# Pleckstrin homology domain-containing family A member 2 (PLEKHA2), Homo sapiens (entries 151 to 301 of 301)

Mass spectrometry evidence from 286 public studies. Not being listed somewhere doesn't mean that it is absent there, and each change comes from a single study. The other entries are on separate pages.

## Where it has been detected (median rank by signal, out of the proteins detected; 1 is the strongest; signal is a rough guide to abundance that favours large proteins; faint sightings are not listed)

  MOLM-13 cells [#4300 of 7600 (2 studies, 4000 to 4500)]
  A431 cells [#4400 of 7900 (1 study)]
  patient-derived tumoroids [#4000 of 6600 (1 study)]
  liver metastasis [#4100 of 7000 (1 study)]
  breast tumor [#4100 of 6700 (1 study)]
  iPSC-derived astrocytes [#4200 of 6900 (2 studies)]
  choroid plexus organoids [#4000 of 6300 (1 study)]
  skin organoid epidermis [#4300 of 7100 (1 study)]
  LM3 cells [#3700 of 5300 (1 study)]
  HL-60 cells [#3800 of 5700 (3 studies, 3600 to 4100)]
  exocrine pancreas [#4200 of 6700 (1 study)]
  Huh7 cells (Homo sapiens with MERS coronavirus) [#4200 of 6900 (1 study)]
  lymphoma cell lines [#4900 of 9100 (1 study)]
  breast [#4200 of 6600 (2 studies, 3800 to 4500)]
  EGI-1 cells [#3900 of 5800 (1 study)]
  THP-1 cells [#4100 of 6100 (3 studies, 1900 to 4300)]
  T47D cells [#4300 of 6900 (1 study)]
  SET-2 cells [#4000 of 5900 (1 study)]
  HAP1 cells [#4800 of 8600 (3 studies, 2700 to 5600)]
  GP2d cells [#4300 of 6700 (1 study)]
  KG-1a cells [#4100 of 6000 (1 study)]
  ML-2 cells [#4000 of 5800 (1 study)]
  PLB-985 cells [#4100 of 5900 (1 study)]
  A549 cells [#5200 of 9300 (3 studies, 4500 to 6300)]
  MFM223 and MDA-MB-231 cells [#4500 of 6900 (1 study)]
  hippocampal graft (Homo sapiens with Mus musculus) [#4700 of 7600 (1 study)]
  U-87 MG cells [#4800 of 7900 (2 studies, 4600 to 5100)]
  SU.86.86 cells [#4800 of 7900 (1 study)]
  colorectal tumor [#4900 of 8000 (2 studies, 3900 to 5900)]
  HaCaT cells [#4800 of 7700 (2 studies, 4000 to 5600)]
  organotypic epidermis [#4500 of 6700 (1 study)]
  PC-3 cells [#5000 of 8300 (2 studies, 4800 to 5200)]
  ovarian tumor [#5000 of 8100 (2 studies, 4600 to 5400)]
  cultured breast cell line [#4600 of 6900 (1 study)]
  NCI-H1975 cells [#5000 of 7900 (1 study)]
  HCT116 cells [#5800 of 11000 (1 study)]
  placenta barrier model [#4700 of 7000 (1 study)]
  MCF7 and T47D cells [#4800 of 7400 (1 study)]
  DLD-1 cells [#5400 of 9300 (2 studies, 4200 to 6700)]
  MEG-01 cells [#4800 of 7400 (1 study)]
  cancer cell lines [#4600 of 6600 (1 study)]
  MCF10A cells [#4900 of 7300 (3 studies, 4400 to 5100)]
  SNU-C5 cells [#5200 of 8000 (1 study)]
  A549 cells (Homo sapiens with Influenza A virus) [#5500 of 8800 (2 studies, 5300 to 5700)]
  SNU-C5 cells (Homo sapiens with Escherichia coli) [#5700 of 9100 (1 study)]
  mammary xenograft tumor (Homo sapiens with Mus musculus) [#5400 of 8100 (1 study)]
  cholangiocytes [#5200 of 7500 (1 study)]
  iPSC-derived astrocytes (Homo sapiens with JC polyomavirus) [#5200 of 7600 (1 study)]
  SH-SY5Y cells [#5600 of 8400 (3 studies, 4400 to 5600)]
  KYSE-270 cells [#5600 of 8300 (1 study)]
  MDA-MB-468 cells [#6500 of 11000 (1 study)]
  embryoid bodies [#6100 of 9000 (1 study)]
  U2OS cells [#6200 of 9300 (2 studies, 5700 to 6800)]
  NCI-H660 cells [#6400 of 9500 (1 study)]

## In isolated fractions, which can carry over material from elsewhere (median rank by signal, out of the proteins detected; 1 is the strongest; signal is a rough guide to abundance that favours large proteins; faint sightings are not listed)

  angular gyrus, sarkosyl-insoluble fraction [#1400 of 7500 (1 study)]

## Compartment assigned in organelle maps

  nucleus [CFBE41o- cells]
  cytosol [NCI-H2009 cells]

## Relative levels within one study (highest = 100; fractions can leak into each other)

  kidney cancer cell lines 100, haematopoietic and lymphoid cancer cell lines 44, endometrium cancer cell lines 32, urinary tract cancer cells 27, down to soft tissue cancer cell lines 11
  BT-549 cells 100, HCC1187 cells 45, HCC1937 cells 42, LCC2 cells 34, down to HCC1954 cells 23
  MDA-MB-157 cells 100, HCC38 cells 77, SUM149PT cells 68, BT-20 cells 45, down to HCC1419 cells 24
  BT-549 cells 100, MDA-MB-231 cells 67, HCC1599 cells 56, HCC1937 cells 53, down to MDA-MB-453 cells 36
  foreskin fibroblasts 100, embryoid bodies 34, embryonic stem cells 27
  KG-1 cells 100, OCI-AML5 cells 61, SD-1 cells 57, U-937 cells 51, down to MM6 cells 11
  SH-4 cells 100, SK-MEL-1 cells 19, RPMI-7951 cells 14, G-361 cells 11, down to A375 cells 3
  380 cells 100, KOPN-8 cells 52, TMD5 cells 51, CCRF-HSB-2 cells 45, down to NALM-16 cells 13
  RPE1 cells 100, U2OS cells 15, HCT116 cells 12, HEK293T cells 5
  HLF cells 100, PH5CH hepatocytes 75, HLE cells 68, SNU-182 cells 37, down to PLC/PRF/5 cells 2
  Jurkat cells 100, A431 cells 82, NCI-H1975 cells 57, LPS141 cells 44, down to SK-MEL-2 cells 18
  Jurkat cells 100, GAMG cells 41, RKO cells 26, K562 cells 23, down to HEK293 cells 2
  HLF cells 100, PH5CH cells 75, HLE cells 69, PH5CH-LTm cells 62, down to PLC/PRF/5 cells 2
  NOMO-1 cells 100, MOLM-16 cells 43, K562 cells 17

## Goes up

  cortical organoids (BrainPhys medium) vs undifferentiated iPSCs, in 10-week cortical organoids differentiated from human induced pluripotent stem cells vs human induced pluripotent stem cells (UCLiOO017-A-1 line): quantified only in BrainPhys organoid (n=3)
  gefitinib-resistant HCC827/GR vs parental HCC827, in human HCC827 lung adenocarcinoma cells: 22-fold (n=3)
  chronic heat stress 39 °C for 1 day vs 37 °C, Hsp90α knockout, in human HEK293T cells: 1.7-fold (n=3)
  DMAG-17 (3 days) vs untreated, in proliferative early-passage human IMR90 lung fibroblasts: 1.7-fold (n=3)
  day 60 vs day 5 of maturation, wild type, in human iPSC-derived cardiomyocytes: 9.4-fold (n=3)
  palbociclib (7 days) vs DMSO, in serum-containing medium, in human MDA-MB-231 breast cancer cells: 1.6-fold (n=2)
  palbociclib (7 days) vs DMSO, serum-free medium for the last 24 h, in human MDA-MB-231 breast cancer cells: 1.4-fold (n=3)
  PC3 prostate cancer cells vs benign RWPE-1 cells, both in MEM, in human PC3 prostate cancer cells vs human RWPE-1 benign prostate epithelial cells: 3.9-fold (n=3)
  day 18 vs day 0 of neuronal induction, 2D culture, in human ReNcell neural stem cells differentiated into neurons: 1.5-fold (n=2)
  FT671 vs DMSO, undifferentiated, in human SH-SY5Y neuroblastoma cells: 3.4-fold (n=3)
  3D culture vs 2D culture, in human SK-HEP-1 hepatocellular carcinoma cells: 2.4-fold (n=4)
  hypoxia vs normoxia, both at pH 6.4, in human SW1222 colorectal cancer cells: 1.7-fold (n=3)
  PMA-differentiated M0 macrophages vs undifferentiated THP-1 monocytes, in PMA-differentiated human THP-1 macrophages vs human THP-1 cells: 2-fold (n=3)

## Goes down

  ITM2B knockdown vs control, in migrasomes purified from human 786-O renal carcinoma cells: 1.8-fold (n=3)
  dBET6-resistant vs parental, in human A1847 ovarian cancer cells: 3.4-fold (n=4)
  thalidomide-degrader-resistant vs parental, in human A1847 ovarian cancer cells: 1.9-fold (n=4)
  EBV infection (2 days) vs uninfected, in primary B cells isolated from human peripheral blood and cultured: 1.9-fold (n=3)
  EBV infection (4 days) vs uninfected, in primary B cells isolated from human peripheral blood and cultured: 3.5-fold (n=3)
  EBV infection (7 days) vs uninfected, in primary B cells isolated from human peripheral blood and cultured: 3.9-fold (n=3)
  EBV infection (14 days) vs uninfected, in primary B cells isolated from human peripheral blood and cultured: 4.9-fold (n=3)
  EBV infection (28 days) vs uninfected, in primary B cells isolated from human peripheral blood and cultured: 6-fold (n=3)
  doxycycline-induced EWSR1-FLI1 knockdown vs untreated, in human CHLA-10 Ewing sarcoma cells with doxycycline-inducible EWSR1-FLI1 shRNA: 1.7-fold (n=3)
  48 h after BCR stimulation vs before stimulation, in primary chronic lymphocytic leukemia B cells from peripheral blood of patients, cultured ex vivo: 1.9-fold (n=6)
  96 h after BCR stimulation vs before stimulation, in primary chronic lymphocytic leukemia B cells from peripheral blood of patients, cultured ex vivo: 3.4-fold (n=6)
  covalent PIN1 inhibitor CL41 vs DMSO, in cultured human cells: 1.3-fold (n=2)
  FBL knockdown vs scrambled control, 96 h, in cultured human cells: 1.5-fold (n=3)
  narciclasine (24 h) vs DMSO, in human HMC3 microglial cells: 2.1-fold (n=3)
  Torin2 (24 h) vs DMSO, in human HMC3 microglial cells: 1.5-fold (n=3)
  replicative senescent vs proliferative, in NP-40-insoluble fraction of human IMR90 lung fibroblasts: 1.5-fold (n=4)
  replicative senescent vs proliferative, in total lysate of human IMR90 lung fibroblasts: 1.7-fold (n=4)
  Inflachromene (5 days) vs untreated, in proliferative early-passage human IMR90 lung fibroblasts: 2.2-fold (n=3)
  serum starvation (0.01% FBS, 1 day) vs complete medium, in proliferative early-passage human IMR90 lung fibroblasts: 1.7-fold (n=3)
  day 1 vs day 0 of neuronal differentiation, in H9 human embryonic stem cells differentiating into induced neurons by NGN2 induction: 1.6-fold (n=2)
  day 2 vs day 0 of neuronal differentiation, in H9 human embryonic stem cells differentiating into induced neurons by NGN2 induction: 2.8-fold (n=2)
  day 4 vs day 0 of neuronal differentiation, in H9 human embryonic stem cells differentiating into induced neurons by NGN2 induction: 2.7-fold (n=2)
  day 6 vs day 0 of neuronal differentiation, in H9 human embryonic stem cells differentiating into induced neurons by NGN2 induction: 2.8-fold (n=2); this study has 3 more such comparisons
  day 7 of neuronal induction vs undifferentiated iPSCs, in human iPSC-derived cells carrying doxycycline-inducible NGN2, cultured feeder-free: quantified only in iPSC (n=3)
  day 14 of neuronal induction vs undifferentiated iPSCs, in human iPSC-derived cells carrying doxycycline-inducible NGN2, cultured feeder-free: quantified only in iPSC (n=3)
  imatinib-resistant ImR vs parental K562, both drug-free, in human K562 chronic myeloid leukemia cells and their imatinib-resistant derivative ImR: 1.7-fold (n=4)
  E14 (1 µM, 18 h) vs DMSO, in human MM.1S multiple myeloma cells: 1.7-fold (n=4)
  100 nM crenolanib vs DMSO control, in extracellular vesicles secreted by human MOLM-14 acute myeloid leukemia cells: 1.4-fold (n=3)
  KANSL2 overexpression vs empty-vector control, in human NCI-H929 multiple myeloma cells: 1.3-fold (n=4)
  EZH2 inhibitor vs DMSO, in human OCI-Ly18 diffuse large B cell lymphoma cells: 1.8-fold (n=4)
  DOT1L inhibitor plus EZH2 inhibitor vs DMSO, in human OCI-Ly18 diffuse large B cell lymphoma cells: 1.8-fold (n=4)
  48 h after enzymatic dissociation vs undissociated monolayer, in human induced pluripotent stem cell-derived retinal pigment epithelium monolayers: 1.4-fold (n=3)

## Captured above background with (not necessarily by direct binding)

  MX2-TurboID fusion vs TurboID released from MX2 (T2A control), no interferon, in streptavidin pull-downs of biotinylated proteins from human U87-MG cells expressing doxycycline-induced MX2 constructs with TurboID: 2.2-fold (n=4)

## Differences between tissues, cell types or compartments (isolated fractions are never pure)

  nucleus vs cytosol, resting cells, in Homo sapiens CD4+ T cells: 3.2-fold lower (n=3)
  membrane/organelle fraction vs cytosol, resting cells, in Homo sapiens CD4+ T cells: 2.3-fold lower (n=3)
  CD8+ T cells vs B cells, in Homo sapiens: 23-fold lower (n=4)
  foreskin fibroblasts vs H9 embryonic stem cells, in Homo sapiens: 3.6-fold higher (n=3)
  foreskin fibroblasts vs HS980 embryonic stem cells, in Homo sapiens: 3.1-fold higher (n=3)
  HepG2 cells vs PH5CH hepatocytes, in Homo sapiens: 14-fold lower (n=3)

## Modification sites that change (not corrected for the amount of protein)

  K249 acetylation (Q9HB19): HDAC3 knockout with catalytically inactive HDAC3 vs wild type, in human HAP1 cells: 1.4-fold lower (n=3)
  S184 phosphorylation (Q9HB19): CT45 siRNA vs control siRNA, untreated, in human 59M ovarian cancer cells: 1.9-fold lower (n=4)
  S184 phosphorylation (Q9HB19): 10% serum (10 min) vs untreated, in human HaCaT cells: 1.9-fold higher (n=4)
  S184 phosphorylation (Q9HB19): activation for 6 h vs unstimulated, in human Jurkat T cells: 1.9-fold lower (n=3)
  S184 phosphorylation (Q9HB19): MRTX1257 (24 h) vs DMSO, in human MIA PaCa-2 pancreatic cancer cells: 1.8-fold higher (n=4)
  S184 phosphorylation (Q9HB19): 10% serum (10 min) vs untreated, in human ML-1 cells: 1.7-fold higher (n=4)
  S184 phosphorylation (Q9HB19): DYRK1B-SFB overexpression (doxycycline, 36 h) vs DYRK1B control line, in human RPE1 epithelial cells: 2.4-fold higher (n=2)
  S184 phosphorylation (Q9HB19): differentiated adipocytes (solvent) vs preadipocytes, in differentiated human SGBS adipocytes at day 12 vs human SGBS preadipocytes: 1.8-fold lower (n=4)
  S194 phosphorylation (Q9HB19): 30 min anti-IgM stimulation vs unstimulated, both with DMSO solvent, in human BL-2 Burkitt lymphoma cells: 1.8-fold higher (n=2)
  S194 phosphorylation (Q9HB19): SCF (8 min) vs untreated, in human skin-derived mast cells cultured from skin: 3.7-fold higher (n=3)
  S194 phosphorylation (Q9HB19): SCF (30 min) vs untreated, in human skin-derived mast cells cultured from skin: 4.2-fold higher (n=3)
  S194 phosphorylation (Q9HB19): SCF (8 min) vs untreated, in human skin-derived mast cells cultured from foreskin tissue: 3.7-fold higher (n=3)
  S194 phosphorylation (Q9HB19): SCF (30 min) vs untreated, in human skin-derived mast cells cultured from foreskin tissue: 4.2-fold higher (n=3)
  S314 phosphorylation (Q9HB19): HBSS starvation (1 h) vs fed DMEM, in human A549 cells: 2.7-fold higher (n=6)
  S314 phosphorylation (Q9HB19): 10% serum (10 min) vs untreated, in human BT-474 cells: 4.1-fold lower (n=4)
  S314 phosphorylation (Q9HB19): SCF (8 min) vs untreated, in human skin-derived mast cells cultured from skin: quantified only in SCF 8 min (n=3)
  S314 phosphorylation (Q9HB19): lipid-tethered Siglec-9 glycopolypeptide vs vehicle, both with LPS for 5 min, in CMAS knockout THP-1 macrophages stimulated with LPS: 1.6-fold higher (n=3)
  S320 phosphorylation (Q9HB19): 30 min anti-IgM stimulation vs unstimulated, both with DMSO solvent, in human BL-2 Burkitt lymphoma cells: 1.4-fold higher (n=2)
  S349 phosphorylation (Q9HB19): 10% serum (10 min) vs untreated, in human BT-474 cells: 33-fold lower (n=4)
  S349 phosphorylation (Q9HB19): 10% serum (10 min) vs untreated, in human ML-1 cells: 2-fold higher (n=4)
  S349 phosphorylation (Q9HB19): okadaic acid vs untreated, in human retinal pigment epithelial cells: 2-fold higher (n=3)
  S349 phosphorylation (Q9HB19): DYRK1A(WT)-SFB overexpression vs parental, in human RPE-1 retinal pigment epithelial cells: 1.7-fold lower (n=4)
  S349 phosphorylation (Q9HB19): kinase-dead DYRK1A(K188R)-SFB vs wild-type DYRK1A-SFB overexpression, in human RPE-1 retinal pigment epithelial cells: 1.8-fold higher (n=4)
  S401 phosphorylation (Q9HB19): MRTX1257 (72 h) vs DMSO, in human NCI-H358 lung cancer cells: 1.4-fold higher (n=4)
  S401 phosphorylation (Q9HB19): MRTX1257 (24 h) vs DMSO, in human MIA PaCa-2 pancreatic cancer cells: 1.5-fold higher (n=4)
  S401 phosphorylation (Q9HB19): DYRK1A(WT)-SFB overexpression vs parental, in human RPE-1 retinal pigment epithelial cells: 1.7-fold lower (n=4)
  T188 phosphorylation (Q9HB19): DYRK1A(WT)-SFB overexpression vs parental, in human RPE-1 retinal pigment epithelial cells: 1.3-fold lower (n=4)
  T188 phosphorylation (Q9HB19): kinase-dead DYRK1A(K188R)-SFB vs wild-type DYRK1A-SFB overexpression, in human RPE-1 retinal pigment epithelial cells: 1.4-fold higher (n=4)